Title: Macrophage migration inhibitory factor (MIF) in Macaca fascicularis

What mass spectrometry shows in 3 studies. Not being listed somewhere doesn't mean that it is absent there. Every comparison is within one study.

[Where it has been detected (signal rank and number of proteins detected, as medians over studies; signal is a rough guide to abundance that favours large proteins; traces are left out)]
* liver [#65 of 4300 (1 study)]
* spinal cord [#300 of 5200 (1 study)]
* cerebral cortex [#920 of 5300 (1 study)]

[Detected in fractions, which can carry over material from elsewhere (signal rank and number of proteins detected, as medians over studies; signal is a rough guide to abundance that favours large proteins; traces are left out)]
* cerebral cortex, synaptosomes [#10 of 7900 (1 study)]